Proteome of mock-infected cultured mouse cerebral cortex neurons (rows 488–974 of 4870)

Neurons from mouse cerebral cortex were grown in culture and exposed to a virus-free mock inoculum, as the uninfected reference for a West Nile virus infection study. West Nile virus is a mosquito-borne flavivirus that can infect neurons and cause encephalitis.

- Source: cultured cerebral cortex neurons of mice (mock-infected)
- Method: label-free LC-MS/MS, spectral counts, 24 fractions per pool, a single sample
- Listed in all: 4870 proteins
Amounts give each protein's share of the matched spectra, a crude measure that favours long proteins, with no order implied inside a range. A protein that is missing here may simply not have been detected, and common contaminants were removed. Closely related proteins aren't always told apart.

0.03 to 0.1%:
symbol	description
Actl6b	Actin-like protein 6B
Actn1	Alpha-actinin-1
Actr2	Actin-related protein 2
Ahsa1	Activator of 90 kDa heat shock protein ATPase homolog 1
Ak1	Adenylate kinase isoenzyme 1
Aldh1l2	Mitochondrial 10-formyltetrahydrofolate dehydrogenase
Aldh2	Aldehyde dehydrogenase, mitochondrial
Aldh5a1	Succinate-semialdehyde dehydrogenase, mitochondrial
Alg2	Alpha-1,3/1,6-mannosyltransferase ALG2
Anapc1	Anaphase-promoting complex subunit 1
Ankrd17	Ankyrin repeat domain-containing protein 17
Anxa6	Annexin A6
Ap1g1	AP-1 complex subunit gamma-1
Ap2m1	AP-2 complex subunit mu
Appl1	DCC-interacting protein 13-alpha
Arcn1	Coatomer subunit delta
Arhgef7	Rho guanine nucleotide exchange factor 7
Arl8a	ADP-ribosylation factor-like protein 8A
Arpc2	Actin-related protein 2/3 complex subunit 2
Atp1a1	Sodium/potassium-transporting ATPase subunit alpha-1
Atp1a2	Sodium/potassium-transporting ATPase subunit alpha-2
Atp2b2	Plasma membrane calcium-transporting ATPase 2
Atp5f1c	ATP synthase F(1) complex subunit gamma, mitochondrial
Atp5if1	ATPase inhibitor, mitochondrial
Atxn2l	Ataxin-2-like protein
Birc6	Dual E2 ubiquitin-conjugating enzyme/E3 ubiquitin-protein ligase BIRC6
Blmh	Bleomycin hydrolase
Bzw2	eIF5-mimic protein 1
C1qbp	Complement component 1 Q subcomponent-binding protein, mitochondrial
Cadps	Calcium-dependent secretion activator 1
Capzb	F-actin-capping protein subunit beta
Cars1	Cysteine--tRNA ligase, cytoplasmic
Cbx5	Chromobox protein homolog 5
Cdc42	Cell division control protein 42 homolog
Cdc42bpb	Serine/threonine-protein kinase MRCK beta
Clip1	CAP-Gly domain-containing linker protein 1
Cmpk1	UMP-CMP kinase
Cnn3	Calponin-3
Copg2	Coatomer subunit gamma-2
Cops4	COP9 signalosome complex subunit 4
Coro1a	Coronin-1A
Cracd	Capping protein-inhibiting regulator of actin dynamics
Cse1l	Exportin-2
Csnk2a1	Casein kinase II subunit alpha
Ctbp1	C-terminal-binding protein 1
Ctnnd1	Catenin delta-1
Ctnnd2	Catenin delta-2
Ctsb	Cathepsin B
Cttn	Src substrate cortactin
Cul1	Cullin-1
Cul3	Cullin-3
Cxadr	Coxsackievirus and adenovirus receptor homolog
Cyb5r3	NADH-cytochrome b5 reductase 3
Cyc1	Cytochrome c1, heme protein, mitochondrial
Dbnl	Drebrin-like protein
Ddah1	N(G),N(G)-dimethylarginine dimethylaminohydrolase 1
Ddah2	Putative hydrolase DDAH2
Ddx42	ATP-dependent RNA helicase DDX42
Ddx46	Probable ATP-dependent RNA helicase DDX46
Ddx6	Probable ATP-dependent RNA helicase DDX6
Dlst	Dihydrolipoyllysine-residue succinyltransferase component of 2-oxoglutarate dehydrogenase complex, mitochondrial
Dmxl2	DmX-like protein 2
Dnaja2	DnaJ homolog subfamily A member 2
Dnajc7	DnaJ homolog subfamily C member 7
Dnm1	Dynamin-1
Dnm3	Dynamin-3
Dnpep	Aspartyl aminopeptidase
Dstn	Destrin
Dynll1	Dynein light chain 1, cytoplasmic
Ecpas	Proteasome adapter and scaffold protein ECM29
Eef1d	Elongation factor 1-delta
Ehd1	EH domain-containing protein 1
Eif3c	Eukaryotic translation initiation factor 3 subunit C
Eif3e	Eukaryotic translation initiation factor 3 subunit E
Eif3h	Eukaryotic translation initiation factor 3 subunit H
Eif3k	Eukaryotic translation initiation factor 3 subunit K
Eif4b	Eukaryotic translation initiation factor 4B
Eif4g2	Eukaryotic translation initiation factor 4 gamma 2
Eif5	Eukaryotic translation initiation factor 5
Eif5b	Eukaryotic translation initiation factor 5B
Elavl1	ELAV-like protein 1
Elavl3	ELAV-like protein 3
Elp1	Elongator complex protein 1
Epm2aip1	EPM2A-interacting protein 1
Fam98b	Protein FAM98B
Farsb	Phenylalanine--tRNA ligase beta subunit
G3bp2	Ras GTPase-activating protein-binding protein 2
Git1	ARF GTPase-activating protein GIT1
Glyr1	Cytokine-like nuclear factor N-PAC
Gnai2	Guanine nucleotide-binding protein G(i) subunit alpha-2
Gnb2	Guanine nucleotide-binding protein G(I)/G(S)/G(T) subunit beta-2
Gpd2	Glycerol-3-phosphate dehydrogenase, mitochondrial
H1-1	Histone H1.1
H1-3	Histone H1.3
H1-4	Histone H1.4
H2az2/H2az1	Histone H2A.V
H3-3a/H3-5	Histone H3.3
H3c1	Histone H3.1
Hdlbp	Vigilin
Hectd1	E3 ubiquitin-protein ligase HECTD1
Hint1	Adenosine 5'-monophosphoramidase HINT1
Hist2h2aa1/H2ac20	Histone H2A type 2-A
Hmgb2	High mobility group protein B2
Hmgb3	High mobility group protein B3
Hnrnpdl	Heterogeneous nuclear ribonucleoprotein D-like
Hnrnpul1	Heterogeneous nuclear ribonucleoprotein U-like protein 1
Hook3	Protein Hook homolog 3
Hp1bp3	Heterochromatin protein 1-binding protein 3
Hsd17b4	Peroxisomal multifunctional enzyme type 2
Hspa4l	Heat shock 70 kDa protein 4L
Impdh2	Inosine-5'-monophosphate dehydrogenase 2
Ina	Alpha-internexin
Ipo7	Importin-7
Itsn1	Intersectin-1
Kalrn	Kalirin
Kars1	Lysine--tRNA ligase
Khdrbs1	KH domain-containing, RNA-binding, signal transduction-associated protein 1
Kif21a	Kinesin-like protein KIF21A
Klc1	Kinesin light chain 1
Letm1	Mitochondrial proton/calcium exchanger protein
Lmnb2	Lamin-B2
Lrrc59	Leucine-rich repeat-containing protein 59
Map4k4	Mitogen-activated protein kinase kinase kinase kinase 4
Mapk1	Mitogen-activated protein kinase 1
Marcks	Myristoylated alanine-rich C-kinase substrate
Marcksl1	MARCKS-related protein
Mcm2	DNA replication licensing factor MCM2
Mcm3	DNA replication licensing factor MCM3
Mcm7	DNA replication licensing factor MCM7
Metap2	Methionine aminopeptidase 2
Mfge8	Lactadherin
Mta1	Metastasis-associated protein MTA1
Mtor	Serine/threonine-protein kinase mTOR
Mvd	Diphosphomevalonate decarboxylase
Mycbp2	E3 ubiquitin-protein ligase MYCBP2
Myl12b	Myosin regulatory light chain 12B
Napb	Beta-soluble NSF attachment protein
Nars1	Asparagine--tRNA ligase, cytoplasmic
Nav1	Neuron navigator 1
Ndufv1	NADH dehydrogenase [ubiquinone] flavoprotein 1, mitochondrial
Nomo1	BOS complex subunit NOMO1
Nrdc	Nardilysin
Nsfl1c	NSFL1 cofactor p47
Nsun2	RNA cytosine C(5)-methyltransferase NSUN2
Nudc	Nuclear migration protein nudC
Ogt	UDP-N-acetylglucosamine--peptide N-acetylglucosaminyltransferase 110 kDa subunit
Ola1	Obg-like ATPase 1
Paics	Bifunctional phosphoribosylaminoimidazole carboxylase/phosphoribosylaminoimidazole succinocarboxamide synthetase
Pc	Pyruvate carboxylase, mitochondrial
Pcna	Proliferating cell nuclear antigen
Pfas	Phosphoribosylformylglycinamidine synthase
Pgd	6-phosphogluconate dehydrogenase, decarboxylating
Phb2	Prohibitin-2
Plcg1	1-phosphatidylinositol 4,5-bisphosphate phosphodiesterase gamma-1
Plxna4	Plexin-A4
Polr2b	DNA-directed RNA polymerase II subunit RPB2
Por	NADPH--cytochrome P450 reductase
Ppa1	Inorganic pyrophosphatase
Ppib	Peptidyl-prolyl cis-trans isomerase B
Ppp1cb	Serine/threonine-protein phosphatase PP1-beta catalytic subunit
Ppp1r7	Protein phosphatase 1 regulatory subunit 7
Ppp1r9b	Neurabin-2
Ppp3ca	Protein phosphatase 3 catalytic subunit alpha
Prdx5	Peroxiredoxin-5, mitochondrial
Prdx6	Peroxiredoxin-6
Prmt1	Protein arginine N-methyltransferase 1
Prpf31	U4/U6 small nuclear ribonucleoprotein Prp31
Prpf4	U4/U6 small nuclear ribonucleoprotein Prp4
Psma7	Proteasome subunit alpha type-7
Psmb1	Proteasome subunit beta type-1
Psmb5	Proteasome subunit beta type-5
Psmb7	Proteasome subunit beta type-7
Psmd13	26S proteasome non-ATPase regulatory subunit 13
Psmd6	26S proteasome non-ATPase regulatory subunit 6
Psmd7	26S proteasome non-ATPase regulatory subunit 7
Ptbp1	Polypyrimidine tract-binding protein 1
Puf60	Poly(U)-binding-splicing factor PUF60
Rab14	Ras-related protein Rab-14
Rab2a/Rab2b	Ras-related protein Rab-2A
Rangap1	Ran GTPase-activating protein 1
Rbm3	RNA-binding protein 3
Rcc2	Protein RCC2
Rhoa	Transforming protein RhoA
Rnmt	mRNA cap guanine-N(7) methyltransferase
Rpl10l/Rpl10	Large ribosomal subunit protein uL16-like
Rpl12	Large ribosomal subunit protein uL11
Rpl17	Large ribosomal subunit protein uL22
Rpl6	Large ribosomal subunit protein eL6
Rpl7a	Large ribosomal subunit protein eL8
Rpn2	Dolichyl-diphosphooligosaccharide--protein glycosyltransferase subunit 2
Rps10	Small ribosomal subunit protein eS10
Rps12	Small ribosomal subunit protein eS12
Rps18	Small ribosomal subunit protein uS13
Rps6	Small ribosomal subunit protein eS6
Rrbp1	Ribosome-binding protein 1
Rtn1	Reticulon-1
Sart3	Spliceosome associated factor 3, U4/U6 recycling protein
Scrn1	Secernin-1
Sec23a	Protein transport protein Sec23A
Septin3	Neuronal-specific septin-3
Septin9	Septin-9
Set	Protein SET
Sfxn1	Sideroflexin-1
Sh3bgrl	Adapter Sh3bgrl
Shtn1	Shootin-1
Smarca2	SWI/SNF-related matrix-associated actin-dependent regulator of chromatin subfamily A member 2
Smarca4	SWI/SNF-related matrix-associated actin-dependent regulator of chromatin subfamily A member 4
Smarca5	SWI/SNF-related matrix-associated actin-dependent regulator of chromatin subfamily A member 5
Smc2	Structural maintenance of chromosomes protein 2
Snap47	Synaptosomal-associated protein 47
Snrpd2	Small nuclear ribonucleoprotein Sm D2
Srcin1	SRC kinase signaling inhibitor 1
Srsf3	Serine/arginine-rich splicing factor 3
Ssrp1	FACT complex subunit SSRP1
St13	Hsc70-interacting protein
Stoml2	Stomatin-like protein 2, mitochondrial
Strap	Serine-threonine kinase receptor-associated protein
Strn4	Striatin-4
Stx12	Syntaxin-12
Sugp2	SURP and G-patch domain-containing protein 2
Supt5h	Transcription elongation factor SPT5
Supt6h	Transcription elongation factor SPT6
Synj1	Synaptojanin-1
Tars1	Threonine--tRNA ligase 1, cytoplasmic
Tcea1	Transcription elongation factor A protein 1
Tcerg1	Transcription elongation regulator 1
Thrap3	Thyroid hormone receptor-associated protein 3
Tln2	Talin-2
Tmod2	Tropomodulin-2
Tsnax	Translin-associated protein X
Ttll12	Tubulin--tyrosine ligase-like protein 12
Tubb6	Tubulin beta-6 chain
U2af2	Splicing factor U2AF 65 kDa subunit
U2surp	U2 snRNP-associated SURP motif-containing protein
Ubap2l	Ubiquitin-associated protein 2-like
Ube2l3	Ubiquitin-conjugating enzyme E2 L3
Ube2o	(E3-independent) E2 ubiquitin-conjugating enzyme UBE2O
Ube4b	Ubiquitin conjugation factor E4 B
Usp14	Ubiquitin carboxyl-terminal hydrolase 14
Usp47	Ubiquitin carboxyl-terminal hydrolase 47
Vbp1	Prefoldin subunit 3
Vdac3	Non-selective voltage-gated ion channel VDAC3
Wars1	Tryptophan--tRNA ligase, cytoplasmic
Xpo5	Exportin-5
Zfr	Zinc finger RNA-binding protein
Znf512	Zinc finger protein 512
Znf638	Zinc finger protein 638

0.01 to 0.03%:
symbol	description
Aak1	AP2-associated protein kinase 1
Abcf1	ATP-binding cassette sub-family F member 1
Acaa1a	3-ketoacyl-CoA thiolase A, peroxisomal
Acaa2	3-ketoacyl-CoA thiolase, mitochondrial
Acadsb	Short/branched chain specific acyl-CoA dehydrogenase, mitochondrial
Acox1	Peroxisomal acyl-coenzyme A oxidase 1
Actbl2	Beta-actin-like protein 2
Actr10	Actin-related protein 10
Actr1a	Alpha-centractin
Adprh	ADP-ribosylhydrolase ARH1
Agps	Alkyldihydroxyacetonephosphate synthase, peroxisomal
Aimp1	Aminoacyl tRNA synthase complex-interacting multifunctional protein 1
Ak2	Adenylate kinase 2, mitochondrial
Akr1a1	Aldo-keto reductase family 1 member A1
Ankfy1	Rabankyrin-5
Anp32e	Acidic leucine-rich nuclear phosphoprotein 32 family member E
Ap3b2	AP-3 complex subunit beta-2
Apc	Adenomatous polyposis coli protein
Apex1	DNA repair nuclease/redox regulator APEX1
Armc6	Armadillo repeat-containing protein 6
Atat1	Alpha-tubulin N-acetyltransferase 1
Atp5pb	ATP synthase peripheral stalk subunit b, mitochondrial
Atp6v0a1	V-type proton ATPase 116 kDa subunit a 1
Bin1	Myc box-dependent-interacting protein 1
Cacybp	Calcyclin-binding protein
Calu	Calumenin
Capn2	Calpain-2 catalytic subunit
Capza2	F-actin-capping protein subunit alpha-2
Cask	Peripheral plasma membrane protein CASK
Cbr1	Carbonyl reductase [NADPH] 1
Ccar1	Cell division cycle and apoptosis regulator protein 1
Ccdc47	PAT complex subunit CCDC47
Cdc37	Hsp90 co-chaperone Cdc37
Cope	Coatomer subunit epsilon
Cops2	COP9 signalosome complex subunit 2
Coro1b	Coronin-1B
Cotl1	Coactosin-like protein
Cox4i1	Cytochrome c oxidase subunit 4 isoform 1, mitochondrial
Cox5a	Cytochrome c oxidase subunit 5A, mitochondrial
Cpsf6	Cleavage and polyadenylation specificity factor subunit 6
Ctsd	Cathepsin D
Cul2	Cullin-2
Cul5	Cullin-5
Cyct	Cytochrome c, testis-specific
Cyrib	CYFIP-related Rac1 interactor B
D1Pas1/Ddx3x	Putative ATP-dependent RNA helicase Pl10
Dcps	m7GpppX diphosphatase
Dctn4	Dynactin subunit 4
Dhx30	ATP-dependent RNA helicase DHX30
Dlat	Dihydrolipoyllysine-residue acetyltransferase component of pyruvate dehydrogenase complex, mitochondrial
Dpp3	Dipeptidyl peptidase 3
Dync1i1	Cytoplasmic dynein 1 intermediate chain 1
Dync1li2	Cytoplasmic dynein 1 light intermediate chain 2
Echs1	Enoyl-CoA hydratase, mitochondrial
Eea1	Early endosome antigen 1
Eef1b	Elongation factor 1-beta
Eif2s3x/Eif2s3y	Eukaryotic translation initiation factor 2 subunit 3, X-linked
Eif3f	Eukaryotic translation initiation factor 3 subunit F
Eif3i	Eukaryotic translation initiation factor 3 subunit I
Eif3l	Eukaryotic translation initiation factor 3 subunit L
Elp2	Elongator complex protein 2
Epb41l3	Band 4.1-like protein 3
Eps15l1	Epidermal growth factor receptor substrate 15-like 1
Etfa	Electron transfer flavoprotein subunit alpha, mitochondrial
Etfb	Electron transfer flavoprotein subunit beta
Exoc1	Exocyst complex component 1
Exoc7	Exocyst complex component 7
Farp1	FERM, ARHGEF and pleckstrin domain-containing protein 1
Farsa	Phenylalanine--tRNA ligase alpha subunit
Fkbp5	Peptidyl-prolyl cis-trans isomerase FKBP5
Fsd1l	FSD1-like protein
G6pdx/G6pd2	Glucose-6-phosphate 1-dehydrogenase X
Gaa	Lysosomal alpha-glucosidase
Gapvd1	GTPase-activating protein and VPS9 domain-containing protein 1
Gatad2b	Transcriptional repressor p66-beta
Glod4	Glyoxalase domain-containing protein 4
Gls	Glutaminase kidney isoform, mitochondrial
Gnaq	Guanine nucleotide-binding protein G(q) subunit alpha
Golga2	Golgin subfamily A member 2
Golga3	Golgin subfamily A member 3
Got1	Aspartate aminotransferase, cytoplasmic
Gpd1l	Glycerol-3-phosphate dehydrogenase 1-like protein
Gps1	COP9 signalosome complex subunit 1
Gripap1	GRIP1-associated protein 1
Gsk3b	Glycogen synthase kinase-3 beta
Gspt1	Eukaryotic peptide chain release factor GTP-binding subunit ERF3A
Gstm1	Glutathione S-transferase Mu 1
Gstp1	Glutathione S-transferase P 1
Gtf2i	General transcription factor II-I
Guk1	Guanylate kinase
H2ax	Histone H2AX
Hdgf	Hepatoma-derived growth factor
Hip1	Huntingtin-interacting protein 1
Hip1r	Huntingtin-interacting protein 1-related protein
Hsd17b10	3-hydroxyacyl-CoA dehydrogenase type-2
Hspe1	10 kDa heat shock protein, mitochondrial
Htatsf1	17S U2 SnRNP complex component HTATSF1
Idh3g	Isocitrate dehydrogenase [NAD] subunit gamma 1, mitochondrial
Igf2r	Cation-independent mannose-6-phosphate receptor
Ipo9	Importin-9
Itpa	Inosine triphosphate pyrophosphatase
Kif3a	Kinesin-like protein KIF3A
Limch1	LIM and calponin homology domains-containing protein 1
Luc7l2	Putative RNA-binding protein Luc7-like 2
Map6	Microtubule-associated protein 6
Mapk8ip3	C-Jun-amino-terminal kinase-interacting protein 3
Mapre2	Microtubule-associated protein RP/EB family member 2
Mark3	MAP/microtubule affinity-regulating kinase 3
Mccc2	Methylcrotonoyl-CoA carboxylase beta chain, mitochondrial
Mcm4	DNA replication licensing factor MCM4
Mcm6	DNA replication licensing factor MCM6
Mta2	Metastasis-associated protein MTA2
Mtdh	Protein LYRIC
Myl6	Myosin light polypeptide 6
Myo1b	Unconventional myosin-Ib
Napa	Alpha-soluble NSF attachment protein
Ncbp1	Nuclear cap-binding protein subunit 1
Ncdn	Neurochondrin
Ncoa5	Nuclear receptor coactivator 5
Ndufs2	NADH dehydrogenase [ubiquinone] iron-sulfur protein 2, mitochondrial
Nedd4l	E3 ubiquitin-protein ligase NEDD4-like
Nipbl	Nipped-B-like protein
Nln	Neurolysin, mitochondrial
Nme2	Nucleoside diphosphate kinase B
Nucb1	Nucleobindin-1
Nup133	Nuclear pore complex protein Nup133
Nup155	Nuclear pore complex protein Nup155
Nup210	Nuclear pore membrane glycoprotein 210
Nup93	Nuclear pore complex protein Nup93
Nup98	Nuclear pore complex protein Nup98-Nup96
Nxf1	Nuclear RNA export factor 1
Pacs1	Phosphofurin acidic cluster sorting protein 1
Pbrm1	Protein polybromo-1
Pclo	Protein piccolo
Pcyox1	Prenylcysteine oxidase 1
Pdcd6ip	Programmed cell death 6-interacting protein
Pds5a	Sister chromatid cohesion protein PDS5 homolog A
Pds5b	Sister chromatid cohesion protein PDS5 homolog B
Pfdn2	Prefoldin subunit 2
Pgrmc1/Pgrmc2	Membrane-associated progesterone receptor component 1
Picalm	Phosphatidylinositol-binding clathrin assembly protein
Pitrm1	Presequence protease, mitochondrial
Plaa	Phospholipase A-2-activating protein
Plxna2	Plexin-A2
Pnn	Pinin
Pogz	Pogo transposable element with ZNF domain
Ppfia3	Liprin-alpha-3
Ppme1	Protein phosphatase methylesterase 1
Prkacb	cAMP-dependent protein kinase catalytic subunit beta
Prkar2a	cAMP-dependent protein kinase type II-alpha regulatory subunit
Prkce	Protein kinase C epsilon type
Prkcsh	Glucosidase 2 subunit beta
Prpf6	Pre-mRNA-processing factor 6
Prps1	Ribose-phosphate pyrophosphokinase 1
Prrc2a	Protein PRRC2A
Psap	Prosaposin
Psat1	Phosphoserine aminotransferase
Psma3	Proteasome subunit alpha type-3
Psmb3	Proteasome subunit beta type-3
Psmb6	Proteasome subunit beta type-6
Psmd4	26S proteasome non-ATPase regulatory subunit 4
Psme1	Proteasome activator complex subunit 1
Psme3	Proteasome activator complex subunit 3
Ptpn23	Tyrosine-protein phosphatase non-receptor type 23
Rab10/Rab13	Ras-related protein Rab-10
Rab3a	Ras-related protein Rab-3A
Rab5c	Ras-related protein Rab-5C
Rab6a	Ras-related protein Rab-6A
Rabep1	Rab GTPase-binding effector protein 1
Rabgap1	Rab GTPase-activating protein 1
Rad23b	UV excision repair protein RAD23 homolog B
Raly	RNA-binding protein Raly
Ran	GTP-binding nuclear protein Ran
Ranbp1	Ran-specific GTPase-activating protein
Rbm25	RNA-binding protein 25
Rcc1	Regulator of chromosome condensation
Rnf214	RING finger protein 214
Rnf40	E3 ubiquitin-protein ligase BRE1B
Rpl13	Large ribosomal subunit protein eL13
Rpl13a	Large ribosomal subunit protein uL13
Rpl14	Large ribosomal subunit protein eL14
Rpl18	Large ribosomal subunit protein eL18
Rpl21	Large ribosomal subunit protein eL21
Rpl23a	Large ribosomal subunit protein uL23
Rpl30	Large ribosomal subunit protein eL30
Rpl8	Large ribosomal subunit protein uL2
Rps11	Small ribosomal subunit protein uS17
Rps14	Small ribosomal subunit protein uS11
Rps15a	Small ribosomal subunit protein uS8
Rps16	Small ribosomal subunit protein uS9
Rps21	Small ribosomal subunit protein eS21
Rps5	Small ribosomal subunit protein uS7
Rps9	Small ribosomal subunit protein uS4
RTRAF	RNA transcription, translation and transport factor protein
Sar1b	Small COPII coat GTPase SAR1B
Sarm1	NAD(+) hydrolase SARM1
Sart1	U4/U6.U5 tri-snRNP-associated protein 1
Septin2	Septin-2
Septin5	Septin-5
Sf3a3	Splicing factor 3A subunit 3
Sh3gl1	Endophilin-A2
Sh3gl2	Endophilin-A1
Slc1a3	Excitatory amino acid transporter 1
Sltm	SAFB-like transcription modulator
Smg1	Serine/threonine-protein kinase SMG1
Sms	Spermine synthase
Snap91	Clathrin coat assembly protein AP180
Snrnp70	U1 small nuclear ribonucleoprotein 70 kDa
Snrpa1	U2 small nuclear ribonucleoprotein A'
Snrpb/Snrpn	Small nuclear ribonucleoprotein-associated protein B
Snrpd1	Small nuclear ribonucleoprotein Sm D1
Snrpe	Small nuclear ribonucleoprotein E
Snw1	SNW domain-containing protein 1
Srgap1	SLIT-ROBO Rho GTPase-activating protein 1
Srgap3	SLIT-ROBO Rho GTPase-activating protein 3
Srm	Spermidine synthase
Srp68	Signal recognition particle subunit SRP68
Stx1b	Syntaxin-1B
Tbcb	Tubulin-folding cofactor B
Tbcd	Tubulin-specific chaperone D
Tcf20	Transcription factor 20
Tnc	Tenascin
Tnik	Traf2 and NCK-interacting protein kinase
Tnpo1	Transportin-1
Top2a	DNA topoisomerase 2-alpha
Trim67	Tripartite motif-containing protein 67
Trip12	E3 ubiquitin-protein ligase TRIP12
Ttc3	E3 ubiquitin-protein ligase TTC3
Txnl1	Thioredoxin-like protein 1
U2af1/U2af1l4	Splicing factor U2AF 35 kDa subunit
Uba3	NEDD8-activating enzyme E1 catalytic subunit
Uba6	Ubiquitin-like modifier-activating enzyme 6
Ube3a	Ubiquitin-protein ligase E3A
Ubqln1	Ubiquilin-1
Ubtf	Nucleolar transcription factor 1
Vapa	Vesicle-associated membrane protein-associated protein A
Vcl	Vinculin
Washc2	WASH complex subunit 2
Wdr47	WD repeat-containing protein 47
Xpnpep1	Xaa-Pro aminopeptidase 1